**Plasma acylcarnitines in obese HIV-negative adults**

Acylcarnitines carry fatty acids and other acyl groups into mitochondria, and their levels in blood reflect fat and amino acid oxidation. Here plasma from obese adults without HIV was profiled by targeted LC-MS/MS as the control arm of a study on insulin resistance in people with HIV on antiretroviral therapy.

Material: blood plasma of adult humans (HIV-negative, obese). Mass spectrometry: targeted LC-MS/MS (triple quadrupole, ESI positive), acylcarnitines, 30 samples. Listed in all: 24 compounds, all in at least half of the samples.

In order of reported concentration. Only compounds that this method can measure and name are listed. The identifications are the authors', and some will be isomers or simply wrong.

| rank | molecule |
| --- | --- |
| 1 | CAR 2:0 |
| 2 | CAR 3:0 |
| 3 | CAR 4:0 |
| 4 | CAR 5:0 |
| 5 | CAR 18:1 |
| 6 | CAR 8:0 |
| 7 | CAR 18:2 |
| 8 | CAR 10:0 |
| 9 | CAR 16:0 |
| 10 | CAR 14:1 |
| 11 | CAR 12:0 |
| 12 | CAR 6:0 |
| 13 | CAR 10:0;OH |
| 14 | CAR 18:0 |
| 15 | CAR 14:2 |
| 16 | CAR 4:0;OH |
| 17 | CAR 4:0;DC |
| 18 | CAR 14:0 |
| 19 | CAR 8:0;OH |
| 20 | CAR 14:2;OH |
| 21 | CAR 18:1;OH or FA 22:3 or CAR 12:1 |
| 22 | CAR 8:1;OH |
| 23 | CAR 5:0;OH |
| 24 | CAR 16:2 |

Acetylcarnitine dominates, as is typical of plasma, followed by short-chain species. Propionylcarnitine and the C5 carnitines are products of branched-chain amino acid breakdown, the pathway this study focuses on. Among long-chain species, oleoyl- and linoleoylcarnitine are the most abundant, at levels similar to the C5 and medium-chain species.